CRBN, Protein cereblon in Sus scrofa

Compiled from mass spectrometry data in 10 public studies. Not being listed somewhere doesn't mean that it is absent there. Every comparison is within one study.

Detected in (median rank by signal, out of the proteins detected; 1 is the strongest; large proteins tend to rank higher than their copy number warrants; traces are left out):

- pancreatic ductal organoids [#2100 of 8300 (1 study)]
- pituitary gland [#2000 of 6400 (1 study)]
- skeletal muscle [#2100 of 3000 (1 study)]
- caudate nucleus [#2700 of 5100 (1 study)]
- lung [#3300 of 6100 (1 study)]
- liver [#3200 of 5600 (1 study)]
- left ventricle [#3200 of 5000 (1 study)]
- longissimus dorsi muscle [#3300 of 5100 (1 study)]
- cerebral cortex [#3100 of 4600 (1 study)]
- pancreas [#3800 of 6500 (2 studies, 3600 to 4000)]
- right ventricle [#3400 of 5000 (1 study)]
- left atrium [#3600 of 5200 (1 study)]